**holB – DNA polymerase III, delta' subunit in Bordetella pertussis**

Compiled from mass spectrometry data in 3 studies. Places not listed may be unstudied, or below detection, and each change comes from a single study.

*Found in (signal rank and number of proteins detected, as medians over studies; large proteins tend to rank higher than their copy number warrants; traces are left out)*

cultured cells  no. 1100 of 1900 (2 studies, 870 to 1400)

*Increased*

Bordetella pertussis Tohama I cultured in Steiner-Scholte medium; hfq deletion vs wild type, both in iron-depleted medium: 35-fold (n=4)
Bordetella pertussis Tohama I cultured in Steiner-Scholte medium; iron-depleted vs iron-replete medium, hfq mutant: quantified only in hfq mutant iron-depleted (n=4)